## Aggregatibacter aphrophilus rpsC 30S ribosomal protein S3

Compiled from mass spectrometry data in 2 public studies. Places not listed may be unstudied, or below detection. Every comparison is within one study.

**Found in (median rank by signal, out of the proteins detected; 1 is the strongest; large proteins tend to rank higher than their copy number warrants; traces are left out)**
- cultured cells  #73 of 1600 (1 study)
- HGEK-16 gingival keratinocytes (Homo sapiens with Aggregatibacter aphrophilus)  #1400 of 3300 (1 study)
- HGEK-16 gingival keratinocytes (Homo sapiens with Aggregatibacter aphrophilus with Aggregatibacter actinomycetemcomitans)  #1700 of 3300 (1 study)

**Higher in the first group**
- immortalized human gingival keratinocyte HGEK-16 cells | HK83 Δhcp vs wild-type HK83, both with A. actinomycetemcomitans JP2 | 3.5x (n=6)
- immortalized human gingival keratinocyte HGEK-16 cells | HK83 Δtle5 Δglh vs wild-type HK83, both with A. actinomycetemcomitans JP2 | 4.6x (n=6)